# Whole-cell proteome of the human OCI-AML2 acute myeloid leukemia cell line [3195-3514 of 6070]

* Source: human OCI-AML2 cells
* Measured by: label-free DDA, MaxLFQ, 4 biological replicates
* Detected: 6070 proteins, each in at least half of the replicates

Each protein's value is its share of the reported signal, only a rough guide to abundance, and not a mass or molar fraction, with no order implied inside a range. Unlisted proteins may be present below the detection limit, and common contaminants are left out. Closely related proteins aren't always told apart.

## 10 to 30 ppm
* ABCB7 – Iron-sulfur clusters transporter ABCB7, mitochondrial
* ABCD1 – ATP-binding cassette sub-family D member 1
* ABHD11 – sn-1-specific diacylglycerol lipase ABHD11
* ACSS2 – Acetyl-coenzyme A synthetase, cytoplasmic
* ACYP1 – Acylphosphatase-1
* ADA – Adenosine deaminase
* ADD2 – Beta-adducin
* AGK – Acylglycerol kinase, mitochondrial
* AGMAT – Guanidino acid hydrolase, mitochondrial
* AK1 – Adenylate kinase isoenzyme 1
* ALKBH5 – RNA demethylase ALKBH5
* ARAF – Serine/threonine-protein kinase A-Raf
* ARFGAP3 – ADP-ribosylation factor GTPase-activating protein 3
* ARHGAP35 – Rho GTPase-activating protein 35
* ARID1B – AT-rich interactive domain-containing protein 1B
* ARMC8 – Armadillo repeat-containing protein 8
* ATL2 – Atlastin-2
* ATP6AP2 – Renin receptor
* ATP6V1F – V-type proton ATPase subunit F
* ATRX – Transcriptional regulator ATRX
* AVEN – Cell death regulator Aven
* BAG1 – BAG family molecular chaperone regulator 1
* BCAT1 – Branched-chain-amino-acid aminotransferase, cytosolic
* BCKDK – Branched-chain alpha-ketoacid dehydrogenase kinase
* BCL2 – Apoptosis regulator Bcl-2
* BLM – RecQ-like DNA helicase BLM
* BMI1 – Polycomb complex protein BMI-1
* BNIP1 – Vesicle transport protein SEC20
* BRD8 – Bromodomain-containing protein 8
* BUB1B – Mitotic checkpoint serine/threonine-protein kinase BUB1 beta
* C19orf25 – UPF0449 protein C19orf25
* C2CD5 – C2 domain-containing protein 5
* CAMK2G – Calcium/calmodulin-dependent protein kinase type II subunit gamma
* CAPN7 – Calpain-7
* CARD9 – Caspase recruitment domain-containing protein 9
* CCDC25 – Coiled-coil domain-containing protein 25
* CCDC51 – Mitochondrial potassium channel
* CCNA2 – Cyclin-A2
* CCNK – Cyclin-K
* CCZ1/CCZ1B – Vacuolar fusion protein CCZ1 homolog
* CD37 – Leukocyte antigen CD37
* CD68 – Macrosialin
* CD81 – CD81 antigen
* CD82 – CD82 antigen
* CD99L2 – CD99 antigen-like protein 2
* CDC16 – Cell division cycle protein 16 homolog
* CDC23 – Cell division cycle protein 23 homolog
* CEP131 – Centrosomal protein of 131 kDa
* CFDP1 – Craniofacial development protein 1
* CGAS – Cyclic GMP-AMP synthase
* CHCHD5 – Coiled-coil-helix-coiled-coil-helix domain-containing protein 5
* CHMP2A – Charged multivesicular body protein 2a
* CHRAC1 – Chromatin accessibility complex protein 1
* CKS1B – Cyclin-dependent kinases regulatory subunit 1
* CLCN7 – H(+)/Cl(-) exchange transporter 7
* CMAS – N-acylneuraminate cytidylyltransferase
* CNOT2 – CCR4-NOT transcription complex subunit 2
* COG2 – Conserved oligomeric Golgi complex subunit 2
* COG7 – Conserved oligomeric Golgi complex subunit 7
* COMMD4 – COMM domain-containing protein 4
* COMMD8 – COMM domain-containing protein 8
* COPS7A – COP9 signalosome complex subunit 7a
* COQ6 – Ubiquinone biosynthesis monooxygenase COQ6, mitochondrial
* COX15 – Heme A synthase COX15
* COX20 – Cytochrome c oxidase assembly protein COX20, mitochondrial
* CPNE2 – Copine-2
* CREG1 – Protein CREG1
* CRLF3 – Cytokine receptor-like factor 3
* CSNK1D – Casein kinase I isoform delta
* CST3 – Cystatin-C
* CUX1 – Homeobox protein cut-like 1
* CYB5A – Cytochrome b5
* CYB5R4 – Cytochrome b5 reductase 4
* CYFIP2 – Cytoplasmic FMR1-interacting protein 2
* DAGLB – Diacylglycerol lipase-beta
* DBT – Lipoamide acyltransferase component of branched-chain alpha-keto acid dehydrogenase complex, mitochondrial
* DDX31 – ATP-dependent DNA helicase DDX31
* DDX55 – ATP-dependent RNA helicase DDX55
* DDX59 – Probable ATP-dependent RNA helicase DDX59
* DENND4A – C-myc promoter-binding protein
* DERL1 – Derlin-1
* DLGAP5 – Disks large-associated protein 5
* DTD1 – D-aminoacyl-tRNA deacylase 1
* EEF2K – Eukaryotic elongation factor 2 kinase
* EHMT2 – Histone-lysine N-methyltransferase EHMT2
* EIF2AK2 – Interferon-induced, double-stranded RNA-activated protein kinase
* EIF4EBP1 – Eukaryotic translation initiation factor 4E-binding protein 1
* EIF4EBP2 – Eukaryotic translation initiation factor 4E-binding protein 2
* EIPR1 – EARP and GARP complex-interacting protein 1
* EMC7 – Endoplasmic reticulum membrane protein complex subunit 7
* EML2 – Echinoderm microtubule-associated protein-like 2
* EMSY – BRCA2-interacting transcriptional repressor EMSY
* EPN1 – Epsin-1
* ERCC5 – DNA excision repair protein ERCC-5
* ERI1 – 3'-5' exoribonuclease 1
* EVL – Ena/VASP-like protein
* EXOC1 – Exocyst complex component 1
* EZH2 – Histone-lysine N-methyltransferase EZH2
* F5H0B0
* FAHD2A – Oxaloacetate tautomerase FAHD2A, mitochondrial
* FASTKD2 – FAST kinase domain-containing protein 2, mitochondrial
* FBXO22 – F-box only protein 22
* FDX1 – Adrenodoxin, mitochondrial
* FHL1 – Four and a half LIM domains protein 1
* FIS1 – Mitochondrial fission 1 protein
* FLAD1 – FAD synthase
* FNDC3B – Fibronectin type III domain-containing protein 3B
* FOXP1 – Forkhead box protein P1
* FOXRED1 – FAD-dependent oxidoreductase domain-containing protein 1
* FTL – Ferritin light chain
* FXR2 – RNA-binding protein FXR2
* GABPB1 – GA-binding protein subunit beta-1
* GADD45GIP1 – Large ribosomal subunit protein mL64
* GALC – Galactocerebrosidase
* GDE1 – Glycerophosphodiester phosphodiesterase 1
* GFI1 – Zinc finger protein Gfi-1
* GGA3 – ADP-ribosylation factor-binding protein GGA3
* GINS4 – DNA replication complex GINS protein SLD5
* GK/GK3 – Glycerol kinase
* GNG10/DNAJC25 – Guanine nucleotide-binding protein G(I)/G(S)/G(O) subunit gamma-10
* GPN1 – GPN-loop GTPase 1
* GPX4 – Phospholipid hydroperoxide glutathione peroxidase GPX4
* GRAMD4 – GRAM domain-containing protein 4
* GRK6 – G protein-coupled receptor kinase 6
* GTF2E1 – General transcription factor IIE subunit 1
* GTF3C3 – General transcription factor 3C polypeptide 3
* HAUS7 – HAUS augmin-like complex subunit 7
* HDDC3 – Guanosine-3',5'-bis(diphosphate) 3'-pyrophosphohydrolase MESH1
* HEATR3 – HEAT repeat-containing protein 3
* HIKESHI – Protein Hikeshi
* HMGCL – Hydroxymethylglutaryl-CoA lyase, mitochondrial
* HSBP1 – Heat shock factor-binding protein 1
* INTS14 – Integrator complex subunit 14
* INTS6 – Integrator complex subunit 6
* INTS7 – Integrator complex subunit 7
* IRAK3 – Interleukin-1 receptor-associated kinase 3
* IRAK4 – Interleukin-1 receptor-associated kinase 4
* ISCU – Iron-sulfur cluster assembly enzyme ISCU
* ISOC2 – Isochorismatase domain-containing protein 2
* ITSN2 – Intersectin-2
* JAK1 – Tyrosine-protein kinase JAK1
* JMJD6 – Bifunctional arginine demethylase and lysyl-hydroxylase JMJD6
* KBTBD11 – Kelch repeat and BTB domain-containing protein 11
* KDM5B – Lysine-specific demethylase 5B
* KGD4 – Alpha-ketoglutarate dehydrogenase component 4
* KIF14 – Kinesin-like protein KIF14
* KMT2C – Histone-lysine N-methyltransferase 2C
* KRAS – GTPase KRas
* KYAT3 – Kynurenine--oxoglutarate transaminase 3
* KYNU – Kynureninase
* LACTB – Serine beta-lactamase-like protein LACTB, mitochondrial
* LANCL2 – LanC-like protein 2
* LCLAT1 – Lysocardiolipin acyltransferase 1
* LILRB4 – Leukocyte immunoglobulin-like receptor subfamily B member 4
* LIMD1 – LIM domain-containing protein 1
* LRWD1 – Leucine-rich repeat and WD repeat-containing protein 1
* LSM2 – U6 snRNA-associated Sm-like protein LSm2
* MAFG – Transcription factor MafG
* MAP3K20 – Mitogen-activated protein kinase kinase kinase 20
* MAP3K7 – Mitogen-activated protein kinase kinase kinase 7
* MARS2 – Methionine--tRNA ligase, mitochondrial
* MAX – Protein max
* MCAT – Malonyl-CoA-acyl carrier protein transacylase, mitochondrial
* MED12 – Mediator of RNA polymerase II transcription subunit 12
* METTL1 – tRNA (guanine-N(7)-)-methyltransferase
* MFN2 – Mitofusin-2
* MGAT2 – Alpha-1,6-mannosyl-glycoprotein 2-beta-N-acetylglucosaminyltransferase
* MICU1 – Calcium uptake protein 1, mitochondrial
* MIDEAS – Mitotic deacetylase-associated SANT domain protein
* MON2 – Protein MON2 homolog
* MRM3 – rRNA methyltransferase 3, mitochondrial
* MRPL2 – Large ribosomal subunit protein uL2m
* MRPL24 – Large ribosomal subunit protein uL24m
* MRPL27 – Large ribosomal subunit protein bL27m
* MRPL4 – Large ribosomal subunit protein uL4m
* MRPL58 – Large ribosomal subunit protein mL62
* MRPS14 – Small ribosomal subunit protein uS14m
* MRPS17 – Small ribosomal subunit protein uS17m
* MRPS24 – Small ribosomal subunit protein uS3m
* MRPS28 – Small ribosomal subunit protein bS1m
* MSH3 – DNA mismatch repair protein Msh3
* NARS2 – Asparaginyl-tRNA synthetase
* NCBP2 – Nuclear cap-binding protein subunit 2
* NCOR2 – Nuclear receptor corepressor 2
* NDC1 – Nucleoporin NDC1
* NDUFB3 – NADH dehydrogenase [ubiquinone] 1 beta subcomplex subunit 3
* NDUFB4 – NADH dehydrogenase [ubiquinone] 1 beta subcomplex subunit 4
* NDUFS5 – NADH dehydrogenase [ubiquinone] iron-sulfur protein 5
* NIPSNAP1 – Protein NipSnap homolog 1
* NIT1 – Deaminated glutathione amidase
* NSD2 – Histone-lysine N-methyltransferase NSD2
* NSMCE2 – E3 SUMO-protein ligase NSE2
* NUCB1 – Nucleobindin-1
* NUDT16L1 – Tudor-interacting repair regulator protein
* NUDT2 – Bis(5'-nucleosyl)-tetraphosphatase [asymmetrical]
* NUF2 – Kinetochore protein Nuf2
* ORC4 – Origin recognition complex subunit 4
* OTUD6B – Deubiquitinase OTUD6B
* OTULIN – Ubiquitin thioesterase otulin
* PAAF1 – Proteasomal ATPase-associated factor 1
* PARP14 – Protein mono-ADP-ribosyltransferase PARP14
* PAXBP1 – PAX3- and PAX7-binding protein 1
* PCBD1 – Pterin-4-alpha-carbinolamine dehydratase
* PCYOX1 – Prenylcysteine oxidase 1
* PDP1 – [Pyruvate dehydrogenase [acetyl-transferring]]-phosphatase 1, mitochondrial
* PHAX – Phosphorylated adapter RNA export protein
* PIKFYVE – 1-phosphatidylinositol 3-phosphate 5-kinase
* PIR – Pirin
* PLCG1 – 1-phosphatidylinositol 4,5-bisphosphate phosphodiesterase gamma-1
* PLD4 – 5'-3' exonuclease PLD4
* PLEKHO2 – Pleckstrin homology domain-containing family O member 2
* PNKP – Bifunctional polynucleotide phosphatase/kinase
* POLR2J/POLR2J2/POLR2J3 – DNA-directed RNA polymerase II subunit RPB11-a
* PPIL2 – RING-type E3 ubiquitin-protein ligase PPIL2
* PPME1 – Protein phosphatase methylesterase 1
* PPP3CB – Serine/threonine-protein phosphatase 2B catalytic subunit beta isoform
* PPP4R1 – Serine/threonine-protein phosphatase 4 regulatory subunit 1
* PRCC – Proline-rich protein PRCC
* PRKAG1 – 5'-AMP-activated protein kinase subunit gamma-1
* PRPSAP1 – Phosphoribosyl pyrophosphate synthase-associated protein 1
* PRTN3 – Myeloblastin
* PSD4 – PH and SEC7 domain-containing protein 4
* PSMF1 – Proteasome inhibitor PI31 subunit
* PSMG2 – Proteasome assembly chaperone 2
* PSPH – Phosphoserine phosphatase
* PSTPIP1 – Proline-serine-threonine phosphatase-interacting protein 1
* PTBP3 – Polypyrimidine tract-binding protein 3
* PTPN2 – Tyrosine-protein phosphatase non-receptor type 2
* PTRH2 – Peptidyl-tRNA hydrolase 2, mitochondrial
* QNG1 – Queuosine 5'-phosphate N-glycosylase/hydrolase
* QPRT – Nicotinate-nucleotide pyrophosphorylase [carboxylating]
* RAB5A – Ras-related protein Rab-5A
* RAB9A – Ras-related protein Rab-9A
* RABIF – Guanine nucleotide exchange factor MSS4
* RASA2 – Ras GTPase-activating protein 2
* RBM5 – RNA-binding protein 5
* RCL1 – RNA 3'-terminal phosphate cyclase-like protein
* REPIN1 – DNA-binding protein REPIN1
* REXO2 – Oligoribonuclease, mitochondrial
* RFT1 – Man(5)GlcNAc(2)-PP-dolichol translocation protein RFT1
* RGS10 – Regulator of G-protein signaling 10
* RGS19 – Regulator of G-protein signaling 19
* RPAP1 – RNA polymerase II-associated protein 1
* RPP30 – Ribonuclease P protein subunit p30
* RPUSD2 – Pseudouridylate synthase RPUSD2
* RSBN1L – Lysine-specific demethylase RSBN1L
* RSRC1 – Serine/Arginine-related protein 53
* SAAL1 – Protein SAAL1
* SACS – Sacsin
* SAMD9 – Sterile alpha motif domain-containing protein 9
* SCD – Stearoyl-CoA desaturase
* SDE2 – Splicing regulator SDE2
* SEC24B – Protein transport protein Sec24B
* SELENOH – Selenoprotein H
* SEPTIN8 – Septin-8
* SFSWAP – Splicing factor, suppressor of white-apricot homolog
* SHKBP1 – SH3KBP1-binding protein 1
* SLBP – Histone RNA hairpin-binding protein
* SLC20A1 – Sodium-dependent phosphate transporter 1
* SLC25A12 – Electrogenic aspartate/glutamate antiporter SLC25A12, mitochondrial
* SLC2A1 – Solute carrier family 2, facilitated glucose transporter member 1
* SLC35B2 – Adenosine 3'-phospho 5'-phosphosulfate transporter 1
* SLC7A1 – High affinity cationic amino acid transporter 1
* SLU7 – Pre-mRNA-splicing factor SLU7
* SMAP1 – Stromal membrane-associated protein 1
* SMC6 – Structural maintenance of chromosomes protein 6
* SMYD5 – Protein-lysine N-trimethyltransferase SMYD5
* SNUPN – Snurportin-1
* SPAG5 – Sperm-associated antigen 5
* SPC25 – Kinetochore protein Spc25
* SQLE – Squalene monooxygenase
* SRP19 – Signal recognition particle 19 kDa protein
* SSU72 – RNA polymerase II subunit A C-terminal domain phosphatase SSU72
* STAT5B – Signal transducer and activator of transcription 5B
* STK11IP – Serine/threonine-protein kinase 11-interacting protein
* STK39 – STE20/SPS1-related proline-alanine-rich protein kinase
* STRN4 – Striatin-4
* SUMF2 – Inactive C-alpha-formylglycine-generating enzyme 2
* TAB1 – TGF-beta-activated kinase 1 and MAP3K7-binding protein 1
* TACO1 – Translational activator of cytochrome c oxidase 1
* TAP2 – Antigen peptide transporter 2
* TBC1D10B – TBC1 domain family member 10B
* TBCC – Tubulin-specific chaperone C
* TDP1 – Tyrosyl-DNA phosphodiesterase 1
* TFCP2 – Alpha-globin transcription factor CP2
* TIGAR – Fructose-2,6-bisphosphatase TIGAR
* TIMELESS – Protein timeless homolog
* TIMM21 – Mitochondrial import inner membrane translocase subunit Tim21
* TLE3 – Transducin-like enhancer protein 3
* TMEM165 – Putative divalent cation/proton antiporter TMEM165
* TMEM87A – Transmembrane protein 87A
* TOM1 – Target of Myb1 membrane trafficking protein
* TOMM7 – Mitochondrial import receptor subunit TOM7 homolog
* TRA2A – Transformer-2 protein homolog alpha
* TRIM24 – Transcription intermediary factor 1-alpha
* TRIM65 – E3 ubiquitin-protein ligase TRIM65
* TRMT5 – tRNA (guanine(37)-N(1))-methyltransferase
* TRMT61A – tRNA (adenine(58)-N(1))-methyltransferase catalytic subunit TRMT61A
* TRPM2 – Transient receptor potential cation channel subfamily M member 2
* TSC22D4 – TSC22 domain family protein 4
* TTK – Dual specificity protein kinase TTK
* TUBB2B – Tubulin beta-2B chain
* UBE2A – Ubiquitin-conjugating enzyme E2 A
* UBE2E1 – Ubiquitin-conjugating enzyme E2 E1
* UBE2G2 – Ubiquitin-conjugating enzyme E2 G2
* UBE4B – Ubiquitin conjugation factor E4 B
* UBR1 – E3 ubiquitin-protein ligase UBR1
* UBR2 – E3 ubiquitin-protein ligase UBR2
* UPF3B – Regulator of nonsense transcripts 3B
* USP11 – Ubiquitin carboxyl-terminal hydrolase 11
* USP3 – Ubiquitin carboxyl-terminal hydrolase 3
* VARS2 – Valine--tRNA ligase, mitochondrial
* VPS28 – Vacuolar protein sorting-associated protein 28 homolog
* WDR76 – WD repeat-containing protein 76
* WDR91 – WD repeat-containing protein 91
* ZC3HAV1L – Zinc finger CCCH-type antiviral protein 1-like
* ZFP36L2 – mRNA decay activator protein ZFP36L2
* ZMAT2 – Zinc finger matrin-type protein 2
* ZMYM2 – Zinc finger MYM-type protein 2
* ZNG1B – Zinc-regulated GTPase metalloprotein activator 1B